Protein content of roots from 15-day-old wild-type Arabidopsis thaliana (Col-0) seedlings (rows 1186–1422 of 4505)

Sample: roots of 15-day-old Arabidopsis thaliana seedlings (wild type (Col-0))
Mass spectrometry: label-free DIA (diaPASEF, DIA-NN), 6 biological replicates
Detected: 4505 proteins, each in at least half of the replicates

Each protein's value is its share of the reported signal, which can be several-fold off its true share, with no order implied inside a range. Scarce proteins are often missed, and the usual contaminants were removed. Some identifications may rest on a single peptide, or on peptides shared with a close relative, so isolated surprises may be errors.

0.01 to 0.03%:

| symbol | name |
| --- | --- |
| AAO1 | Indole-3-acetaldehyde oxidase |
| AATP2 | ADP,ATP carrier protein 2, chloroplastic |
| ABCD1 | ABC transporter D family member 1 |
| ABCF1 | ABC transporter F family member 1 |
| ABCI20 | ABC transporter I family member 20 |
| accD | Acetyl-coenzyme A carboxylase carboxyl transferase subunit beta, chloroplastic |
| ACLB-2 | ATP-citrate synthase beta chain protein 2 |
| ACO4 | 1-aminocyclopropane-1-carboxylate oxidase 4 |
| ACP1 | Acyl carrier protein 1, chloroplastic |
| ACX3 | Acyl-coenzyme A oxidase 3, peroxisomal |
| ADT5 | Arogenate dehydratase 5, chloroplastic |
| AGT2 | Alanine--glyoxylate aminotransferase 2 homolog 1, mitochondrial |
| AIP1-2 | Actin-interacting protein 1-2 |
| AKR4C8 | Aldo-keto reductase family 4 member C8 |
| ALDH10A8 | Aminoaldehyde dehydrogenase ALDH10A8, chloroplastic |
| ALDH10A9 | Aminoaldehyde dehydrogenase ALDH10A9, peroxisomal |
| AMT1-3 | Ammonium transporter 1 member 3 |
| ANNAT7 | Annexin D7 |
| APP1 | Aminopeptidase P1 |
| APS2 | ATP sulfurylase 2 |
| APX3 | L-ascorbate peroxidase 3 |
| ARF3 | ADP-ribosylation factor 3 |
| ARL8A | ADP-ribosylation factor-like protein 8a |
| ASA1 | Anthranilate synthase alpha subunit 1, chloroplastic |
| ASD1 | Alpha-L-arabinofuranosidase 1 |
| At1g16700 | NADH dehydrogenase [ubiquinone] iron-sulfur protein 8-B, mitochondrial |
| At1g18980 | Germin-like protein subfamily T member 2 |
| At1g60730 | Probable aldo-keto reductase 5 |
| At1g62640 | Beta-ketoacyl-[acyl-carrier-protein] synthase III, chloroplastic |
| At1g76200 | NADH dehydrogenase [ubiquinone] 1 beta subcomplex subunit 2 |
| At2g23930 | Probable small nuclear ribonucleoprotein G |
| At2g30620 | Histone H1.2 |
| At2g34160 | Uncharacterized protein At2g34160 |
| At2g44050 | 6,7-dimethyl-8-ribityllumazine synthase, chloroplastic |
| At3g03980 | NADPH-dependent aldehyde reductase-like protein, chloroplastic |
| At3g04780 | PITH domain-containing protein At3g04780 |
| At3g48380 | Probable Ufm1-specific protease |
| At3g53650 | Histone H2B.8 |
| At4g29120 | Probable 3-hydroxyisobutyrate dehydrogenase-like 1, mitochondrial |
| At4g33640 | Costars family protein At4g33640 |
| At5g13850 | Nascent polypeptide-associated complex subunit alpha-like protein 3 |
| At5g13980 | Probable alpha-mannosidase At5g13980 |
| At5g16730 | WEB family protein At5g16730, chloroplastic |
| At5g23250 | Succinate--CoA ligase [ADP-forming] subunit alpha-2, mitochondrial |
| At5g26710 | Glutamate--tRNA ligase, cytoplasmic |
| At5g28840 | GDP-mannose 3,5-epimerase |
| At5g37990 | Probable S-adenosylmethionine-dependent methyltransferase At5g37990 |
| At5g42250 | Alcohol dehydrogenase-like 7 |
| At5g44380 | Berberine bridge enzyme-like 24 |
| At5g53850 | Probable bifunctional methylthioribulose-1-phosphate dehydratase/enolase-phosphatase E1 |
| ATJ3 | Chaperone protein dnaJ 3 |
| ATR1 | NADPH--cytochrome P450 reductase 1 |
| BCAT3 | Branched-chain-amino-acid aminotransferase 3, chloroplastic |
| BETAB-AD | Beta-adaptin-like protein B |
| BGLU25 | Probable inactive beta-glucosidase 25 |
| BIA1 | BAHD acyltransferase BIA1 |
| BOB1 | Protein BOBBER 1 |
| CARA | Carbamoyl phosphate synthase small chain, chloroplastic |
| CAS | Exportin-2 |
| CATHB2 | Cathepsin B-like protease 2 |
| CCR1 | Cinnamoyl-CoA reductase 1 |
| CEP2 | KDEL-tailed cysteine endopeptidase CEP2 |
| CESA1 | Cellulose synthase A catalytic subunit 1 [UDP-forming] |
| CGS1 | Cystathionine gamma-synthase 1, chloroplastic |
| CIP1 | COP1-interactive protein 1 |
| CKA4 | Casein kinase II subunit alpha-4, chloroplastic |
| CLC2 | Clathrin light chain 2 |
| CLO | 110 kDa U5 small nuclear ribonucleoprotein component CLO |
| COX15 | Heme A synthase COX15 |
| CPK5 | Calcium-dependent protein kinase 5 |
| CPSF73-I | Cleavage and polyadenylation specificity factor subunit 3-I |
| CRT1 | Calreticulin-1 |
| CSP1 | Cold shock protein 1 |
| CSP3 | Cold shock domain-containing protein 3 |
| CYC1-2 | Cytochrome c1 2, heme protein, mitochondrial |
| CYP86A1 | Cytochrome P450 86A1 |
| DHQS | 3-dehydroquinate synthase, chloroplastic |
| DIT1 | Dicarboxylate transporter 1, chloroplastic |
| DJ1B | Protein DJ-1 homolog B |
| DJ1D | Protein DJ-1 homolog D |
| DWF5 | 7-dehydrocholesterol reductase |
| E1 ALPHA | Pyruvate dehydrogenase E1 component subunit alpha-1, mitochondrial |
| ECA2 | Calcium-transporting ATPase 2, endoplasmic reticulum-type |
| ECA4 | Calcium-transporting ATPase 4, endoplasmic reticulum-type |
| ECI2 | Enoyl-CoA delta isomerase 2, peroxisomal |
| ECT2 | YTH domain-containing protein ECT2 |
| ELF5A-3 | Eukaryotic translation initiation factor 5A-3 |
| EMB2731 | ER membrane protein complex subunit 8/9 homolog |
| ERD7 | Protein EARLY-RESPONSIVE TO DEHYDRATION 7, chloroplastic |
| EXL4 | Protein EXORDIUM-like 4 |
| FAD-OXR | Berberine bridge enzyme-like 22 |
| FDH1 | Formate dehydrogenase, chloroplastic/mitochondrial |
| FLA9 | Fasciclin-like arabinogalactan protein 9 |
| FLS1 | Flavonol synthase/flavanone 3-hydroxylase |
| FYPP1 | Phytochrome-associated serine/threonine-protein phosphatase 1 |
| G6PD6 | Glucose-6-phosphate 1-dehydrogenase 6, cytoplasmic |
| GAL1 | Galactokinase |
| GEP | Probable glutamyl endopeptidase, chloroplastic |
| GH3.17 | Indole-3-acetic acid-amido synthetase GH3.17 |
| GLX2-4 | Probable hydroxyacylglutathione hydrolase 2, chloroplastic |
| GSA2 | Glutamate-1-semialdehyde 2,1-aminomutase 2, chloroplastic |
| GSTU1 | Glutathione S-transferase U1 |
| GSTU27 | Glutathione S-transferase U27 |
| GSTU7 | Glutathione S-transferase U7 |
| GULLO2 | L-gulonolactone oxidase 2 |
| GWD1 | Alpha-glucan water dikinase 1, chloroplastic |
| HDT1 | Histone deacetylase HDT1 |
| HEL | Hevein-like preproprotein |
| HEMA1 | Glutamyl-tRNA reductase 1, chloroplastic |
| HIPP25 | Heavy metal-associated isoprenylated plant protein 25 |
| HIR3 | Hypersensitive-induced response protein 3 |
| HLB1 | Protein HLB1 |
| HOL3 | Probable thiol methyltransferase 2 |
| HOP1 | Hsp70-Hsp90 organizing protein 1 |
| HOP2 | Hsp70-Hsp90 organizing protein 2 |
| HPCA1 | Leucine-rich repeat receptor protein kinase HPCA1 |
| HSK | Homoserine kinase |
| IQD28 | Protein IQ-DOMAIN 28 |
| IREH1 | Probable serine/threonine protein kinase IREH1 |
| IRX10L | Probable beta-1,4-xylosyltransferase IRX10L |
| KIN10 | SNF1-related protein kinase catalytic subunit alpha KIN10 |
| KTI4 | Kunitz trypsin inhibitor 4 |
| LACS2 | Long chain acyl-CoA synthetase 2 |
| LACS6 | Long chain acyl-CoA synthetase 6, peroxisomal |
| MBD10 | Methyl-CpG-binding domain-containing protein 10 |
| MEMB12 | Membrin-12 |
| MOR1 | Protein MOR1 |
| MPC1 | Mitochondrial pyruvate carrier 1 |
| MPC4 | Mitochondrial pyruvate carrier 4 |
| MSRB2 | Peptide methionine sulfoxide reductase B2, chloroplastic |
| MTN1 | 5'-methylthioadenosine nucleosidase |
| NAP1 | Protein NAP1 |
| ND2 | NADH-ubiquinone oxidoreductase chain 2 |
| ND5 | NADH-ubiquinone oxidoreductase chain 5 |
| NPF6.3 | Protein NRT1/ PTR FAMILY 6.3 |
| NRP1 | Nodulin-related protein 1 |
| NSF | Vesicle-fusing ATPase |
| NSP5 | Thiohydroximate-O-sulfate sulfur/sulfate-lyase (nitrile-forming) NSP5 |
| NUDT3 | Nudix hydrolase 3 |
| OPR2 | 12-oxophytodienoate reductase 2 |
| OST1B | Dolichyl-diphosphooligosaccharide--protein glycosyltransferase subunit 1B |
| OVA9 | Glutamine--tRNA ligase, cytoplasmic |
| PAA2 | Proteasome subunit alpha type-6-B |
| PAH2 | Phosphatidate phosphatase PAH2 |
| PAT | Bifunctional aspartate aminotransferase and glutamate/aspartate-prephenate aminotransferase |
| PCAP2 | Plasma membrane-associated cation-binding protein 2 |
| PCR2 | Protein PLANT CADMIUM RESISTANCE 2 |
| PDX13 | Pyridoxal 5'-phosphate synthase subunit PDX1.3 |
| PER17 | Peroxidase 17 |
| PER39 | Peroxidase 39 |
| PER49 | Peroxidase 49 |
| PER56 | Peroxidase 56 |
| PER66 | Peroxidase 66 |
| PFP-ALPHA2 | Pyrophosphate--fructose 6-phosphate 1-phosphotransferase subunit alpha 2 |
| PHB1 | Prohibitin-1, mitochondrial |
| PHOS34 | Universal stress protein PHOS34 |
| PLDDELTA | Phospholipase D delta |
| PME17 | Probable pectinesterase/pectinesterase inhibitor 17 |
| PSD3 | Phosphatidylserine decarboxylase proenzyme 3 |
| PURA1 | Transcription factor Pur-alpha 1 |
| PXM16 | Insulin-degrading enzyme-like 1, peroxisomal |
| PYD3 | Beta-ureidopropionase |
| PYL1 | Abscisic acid receptor PYL1 |
| RANBP1B | Ran-binding protein 1 homolog b |
| RBP45B | Polyadenylate-binding protein RBP45B |
| RBP47B | Polyadenylate-binding protein RBP47B |
| RFC5 | Replication factor C subunit 5 |
| RFNR1 | Ferredoxin--NADP reductase, root isozyme 1, chloroplastic |
| RH38 | DEAD-box ATP-dependent RNA helicase 38 |
| RH7 | DEAD-box ATP-dependent RNA helicase 7 |
| RHD3 | Protein ROOT HAIR DEFECTIVE 3 |
| RICE1 | Protein RISC-INTERACTING CLEARING 3'-5' EXORIBONUCLEASE 1 |
| RPA1A | Replication protein A 70 kDa DNA-binding subunit A |
| RPI3 | Probable ribose-5-phosphate isomerase 3, chloroplastic |
| RPL1 | Large ribosomal subunit protein uL1c |
| RPL10AC | Large ribosomal subunit protein uL1x |
| RPL18AC | Large ribosomal subunit protein eL20x |
| RPL30A | Large ribosomal subunit protein eL30z |
| RPL35AA | Large ribosomal subunit protein eL33w |
| RPN9B | 26S proteasome non-ATPase regulatory subunit 13 homolog B |
| RPP1B | Large ribosomal subunit protein P1z |
| RPP2D | Large ribosomal subunit protein P2w |
| RPS29A | Small ribosomal subunit protein uS14z/uS14y/uS14x |
| RTNLB5 | Reticulon-like protein B5 |
| SAC7 | Phosphoinositide phosphatase SAC7 |
| SBT1.7 | Subtilisin-like protease SBT1.7 |
| SBT1.8 | Subtilisin-like protease SBT1.8 |
| SCL30A | Serine/arginine-rich SC35-like splicing factor SCL30A |
| SDRA | Short-chain dehydrogenase/reductase SDRA |
| SEC13B | Protein transport protein SEC13 homolog B |
| SEC23F | Protein transport protein SEC23 F |
| SEC24A | Protein transport protein SEC24 A |
| SEC24C | Protein transport protein SEC24 C |
| SHM2 | Serine hydroxymethyltransferase 2, mitochondrial |
| SKU5 | Monocopper oxidase-like protein SKU5 |
| SMC1 | Structural maintenance of chromosomes protein 1 |
| SMC4 | Structural maintenance of chromosomes protein 4 |
| SMT2 | 24-methylenesterol C-methyltransferase 2 |
| SOT18 | Cytosolic sulfotransferase 18 |
| SOX | Sulfite oxidase |
| SPDSYN2 | Spermidine synthase 2 |
| SR34 | Serine/arginine-rich-splicing factor SR34 |
| SR34A | Serine/arginine-rich splicing factor SR34A |
| SRP9 | Signal recognition particle 9 kDa protein |
| STT3A | Dolichyl-diphosphooligosaccharide--protein glycosyltransferase subunit STT3A |
| SYP132 | Syntaxin-132 |
| SYP71 | Syntaxin-71 |
| TEB | Protein TEEBE |
| TET3 | Tetraspanin-3 |
| TIC32 | Short-chain dehydrogenase TIC 32, chloroplastic |
| TIF3D1 | Eukaryotic translation initiation factor 3 subunit D |
| TMN12 | Transmembrane 9 superfamily member 12 |
| TMN7 | Transmembrane 9 superfamily member 7 |
| TMN9 | Transmembrane 9 superfamily member 9 |
| TOC34 | Translocase of chloroplast 34, chloroplastic |
| TOM9-2 | Mitochondrial import receptor subunit TOM9-2 |
| TPC1 | Two pore calcium channel protein 1 |
| TRX2 | Thioredoxin H2 |
| TTG1 | Protein TRANSPARENT TESTA GLABRA 1 |
| TUBB8 | Tubulin beta-8 chain |
| U2A' | U2 small nuclear ribonucleoprotein A' |
| UBC36 | Ubiquitin-conjugating enzyme E2 36 |
| UBP6 | Ubiquitin carboxyl-terminal hydrolase 6 |
| UGGT | UDP-glucose:glycoprotein glucosyltransferase |
| UGT74B1 | UDP-glycosyltransferase 74B1 |
| UPL1 | E3 ubiquitin-protein ligase UPL1 |
| UREG | Urease accessory protein G |
| UXS5 | UDP-glucuronic acid decarboxylase 5 |
| VCS | Enhancer of mRNA-decapping protein 4 |
| VIP1 | Inositol hexakisphosphate and diphosphoinositol-pentakisphosphate kinase VIP1 |
| VLN4 | Villin-4 |
| VSR1 | Vacuolar-sorting receptor 1 |
| WDL5 | Protein WVD2-like 5 |
| XRN3 | 5'-3' exoribonuclease 3 |
| XTH5 | Probable xyloglucan endotransglucosylase/hydrolase protein 5 |
| Y14 | RNA-binding protein Y14 |
| YKT61 | VAMP-like protein YKT61 |